# CHLRE_14g620350v5, 3,4-dihydroxy-2-butanone-4-phosphate synthase in Chlamydomonas reinhardtii

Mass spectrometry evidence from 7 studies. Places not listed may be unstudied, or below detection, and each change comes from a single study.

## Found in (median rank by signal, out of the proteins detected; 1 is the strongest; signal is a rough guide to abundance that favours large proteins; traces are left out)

  cultured cells — rank 2200 of 4500 (6 studies, 1000 to 3300)

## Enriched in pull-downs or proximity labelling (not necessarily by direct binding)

  uL5c-HA pull-down vs untagged control, both after 15 min at 40 °C [anti-HA pull-downs of plastid ribosomes (uL5c-HA) from Chlamydomonas reinhardtii CC-1690 cells vs anti-HA pull-downs from Chlamydomonas reinhardtii CC-1690 cells without HA-tagged protein]: quantified only in L5-HA 15 min heat (n=3)
  uL5c-HA pull-down vs untagged control, both after 180 min at 40 °C [anti-HA pull-downs of plastid ribosomes (uL5c-HA) from Chlamydomonas reinhardtii CC-1690 cells vs anti-HA pull-downs from Chlamydomonas reinhardtii CC-1690 cells without HA-tagged protein]: quantified only in L5-HA 180 min heat (n=3)